## Thaumatin-like protein (ZEAMMB73_Zm00001d030694) in Zea mays

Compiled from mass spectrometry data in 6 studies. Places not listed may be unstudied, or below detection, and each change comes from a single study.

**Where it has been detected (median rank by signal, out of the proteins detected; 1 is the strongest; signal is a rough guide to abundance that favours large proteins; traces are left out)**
- root — no. 460 of 2200 (3 studies, 300 to 540)
- root (Zea mays with Herbaspirillum seropedicae) — no. 380 of 1000 (1 study)
- leaf — no. 920 of 1600 (2 studies, 680 to 1200)

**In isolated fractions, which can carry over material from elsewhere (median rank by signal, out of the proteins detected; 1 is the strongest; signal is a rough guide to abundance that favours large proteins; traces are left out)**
- leaf, depleted of abundant proteins — no. 520 of 2100 (1 study)